## C1QA (Complement C1q subcomponent subunit A), Canis lupus [J9P4B4]

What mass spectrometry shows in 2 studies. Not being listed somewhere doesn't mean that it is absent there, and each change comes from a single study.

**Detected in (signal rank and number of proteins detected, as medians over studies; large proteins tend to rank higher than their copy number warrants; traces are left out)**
- cerebrospinal fluid  no. 170 of 1000 (1 study)

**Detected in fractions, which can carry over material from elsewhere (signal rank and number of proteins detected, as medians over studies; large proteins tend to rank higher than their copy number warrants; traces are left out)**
- cerebrospinal fluid, SEC fraction 4  no. 90 of 1100 (1 study)
- cerebrospinal fluid, SEC fraction 5  no. 110 of 1200 (1 study)
- blood serum, depleted of abundant proteins  no. 88 of 370 (1 study)
- cerebrospinal fluid, extracellular vesicles  no. 240 of 1300 (1 study)